## Znf280d (Zinc finger protein 280D), Mus musculus

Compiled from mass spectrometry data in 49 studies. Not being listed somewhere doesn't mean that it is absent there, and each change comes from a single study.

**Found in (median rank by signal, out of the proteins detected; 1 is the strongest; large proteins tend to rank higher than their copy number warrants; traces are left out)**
* Th17 cells [rank 2000 of 6000 (1 study)]
* blood progenitor cells [rank 2700 of 8300 (1 study)]
* T cells [rank 3100 of 6800 (2 studies, 2900 to 3200)]
* embryonic stem cells [rank 3200 of 6800 (3 studies, 2600 to 5600)]
* IMG microglial cells [rank 3500 of 8100 (1 study)]
* neocortex [rank 3000 of 5100 (1 study)]
* gastruloids [rank 2800 of 4400 (1 study)]
* fibroblasts [rank 3000 of 4800 (1 study)]
* embryo head [rank 3700 of 7400 (1 study)]
* preMegE bone marrow progenitors [rank 2800 of 4200 (1 study)]
* preCFU-E bone marrow progenitors [rank 2900 of 4400 (1 study)]
* forebrain excitatory neurons [rank 3200 of 4700 (1 study)]
* thymus [rank 4200 of 7900 (2 studies, 3500 to 4900)]
* CD8+ T cells [rank 3900 of 6800 (1 study)]
* Th2 cells [rank 4100 of 7200 (2 studies, 3700 to 4600)]
* activated B cells [rank 4400 of 7800 (2 studies, 4000 to 4800)]
* CD4+ T cells [rank 4300 of 7100 (1 study)]
* ovary [rank 4600 of 7900 (1 study)]
* lymph node T cells [rank 4300 of 7000 (1 study)]
* hepatoma cells [rank 4900 of 8600 (1 study)]
* anterior presomitic mesoderm [rank 4600 of 7500 (1 study)]
* somites [rank 4600 of 7500 (1 study)]
* hematopoietic progenitor cells [rank 4400 of 6600 (1 study)]
* embryonic fibroblasts [rank 4500 of 6900 (2 studies, 2900 to 6200)]
* posterior presomitic mesoderm [rank 4700 of 7400 (1 study)]
* microglia [rank 4800 of 7400 (3 studies, 4800 to 5000)]
* MIN6 cells [rank 5300 of 8300 (1 study)]
* B16-F10 cells [rank 5000 of 7400 (1 study)]
* primary neurons [rank 6100 of 9200 (1 study)]
* spinal cord macrophages [rank 5800 of 8400 (1 study)]

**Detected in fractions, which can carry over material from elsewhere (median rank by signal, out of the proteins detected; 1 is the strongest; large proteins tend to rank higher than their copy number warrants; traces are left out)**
* forebrain excitatory neurons, nucleus [rank 500 of 2100 (1 study)]

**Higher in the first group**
* 96 h vs 0 h, in mouse embryonic stem cell-derived gastruloids: quantified only in 96 h (n=3)
* 120 h vs 0 h, in mouse embryonic stem cell-derived gastruloids: quantified only in 120 h (n=3)
* Ndufs4 knockout vs non-targeting control, in allograft tumors of mouse melanoma cells grown in C57BL/6 mice: 1.4x (n=4)
* 24 h 2D culture of primary hepatocytes vs whole liver, in primary hepatocytes isolated from liver of adult male C57BL/6NTac mice and 2D-cultured vs liver of adult male C57BL/6NTac mice: quantified only in Cultured 24 h (n=8)

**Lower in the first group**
* activated vs naive, in primary B cells from mouse lymph nodes: 1.6x (n=3)
* LPS and IL-4 (24 h) vs naive, in CD19+ B cells sorted from lymph nodes of adult C57BL/6 mice: 1.6x (n=3)
* anti-CD40 + IL-4 (40 h) vs naive, in B cells purified from lymph nodes of adult C57BL/6 mice: 2.1x (n=3)
* anti-IgM (40 h) vs naive, in B cells purified from lymph nodes of adult C57BL/6 mice: 1.9x (n=3)
* anti-IgM + anti-CD40 (40 h) vs naive, in B cells purified from lymph nodes of adult C57BL/6 mice: 1.9x (n=3)
* anti-IgM + anti-CD40 + IL-4 (40 h) vs naive, in B cells purified from lymph nodes of adult C57BL/6 mice: 2.7x (n=3)
* anti-IgM + IL-4 (40 h) vs naive, in B cells purified from lymph nodes of adult C57BL/6 mice: 3x (n=3)
* C. rodentium-attached vs non-attached cells, wild-type infection at 6 dpi, in EpCAM+ colonic epithelial cells sorted from distal colon of C57BL/6 mice: 1.6x (n=3)
* dTAG-V1 (24 h) vs DMSO, in ZFP143-FKBP knock-in E14 mouse embryonic stem cells: 1.6x (n=4)
* 50 nM rapamycin (40 h) vs DMSO in Ctu1 knockout cells, in mouse EPP2 pancreatic cancer cells with doxycycline-induced Cas9: 1.5x (n=5)
* 4 weeks vs 1 week of age, in kidney of C57BL/6J mice: 2.8x (n=10)
* zygotene vs leptotene spermatocytes, in sorted male germ cells from mouse testis: 1.8x (n=3)

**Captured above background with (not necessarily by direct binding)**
* HA-IKZF1 wild-type pull-down vs control cells pull-down, in anti-HA pull-downs from mouse B3 pre-B cells: quantified only in IKZF1 wild type (n=3)
* MECP2 BioID pull-down vs luciferase BioID control, in BioID streptavidin pull-downs from cultured mouse cortical neurons: 2.8x (n=3)
* BirA*-LSD1 pull-down vs BirA*-NLS, before retinoic acid, in streptavidin pull-downs from mouse embryonic stem cells stably expressing BirA* fusion proteins: 78x (n=4)
* BirA*-LSD1 pull-down vs BirA*-NLS, retinoic acid for 24 h, in streptavidin pull-downs from mouse embryonic stem cells stably expressing BirA* fusion proteins: 59x (n=4)
* BirA*-LSD1 pull-down vs BirA*-NLS, retinoic acid for 66 h, in streptavidin pull-downs from mouse embryonic stem cells stably expressing BirA* fusion proteins: 78x (n=4)
* full-length ZFP57-TurboID pull-down vs TurboID alone, in streptavidin pull-downs of biotinylated proteins from nuclei of mouse embryonic stem cells: 3.4x (n=4)

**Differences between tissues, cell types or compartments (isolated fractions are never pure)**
* nucleus vs whole cell input, in mouse neural stem cells: 7.8x higher (n=4)

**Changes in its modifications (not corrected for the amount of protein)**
* S145 phosphorylation (Q68FE8): 1-NM-PP1 vs DMSO pretreatment, both with 4OHT induction, in Erk1-knockout, Erk2-null mouse embryonic stem cells expressing analogue-sensitive Erk2 Q103A and inducible cRAF-ErT2: 2.3x lower (n=3)